== Homo sapiens SLC24A3 (Sodium/potassium/calcium exchanger 3) ==

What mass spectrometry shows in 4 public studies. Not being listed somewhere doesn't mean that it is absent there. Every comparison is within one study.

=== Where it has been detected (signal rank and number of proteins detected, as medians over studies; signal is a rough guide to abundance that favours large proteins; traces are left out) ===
Ewing sarcoma cells	#4100 of 7300 (1 study)

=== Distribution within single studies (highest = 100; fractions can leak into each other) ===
MCF7 cells 100, T47D cells 91, HCC1419 cells 76, MDA-MB-157 cells 22, down to HCC1143 cells 15

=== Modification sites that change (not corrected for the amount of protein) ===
S308 phosphorylation (Q9HC58): human MCF7 breast cancer cells | long-term estrogen-deprived (LTED) vs parental, both serum-starved and unstimulated | 6.7x higher (n=3)
S308 phosphorylation (Q9HC58): human MCF7 breast cancer cells | long-term estrogen-deprived (LTED) cells in their own estrogen-free medium vs parental cells in normal medium | 88x higher (n=3)
S308 phosphorylation (Q9HC58): human skin-derived mast cells cultured from skin | SCF (8 min) vs untreated | quantified only in SCF 8 min (n=3)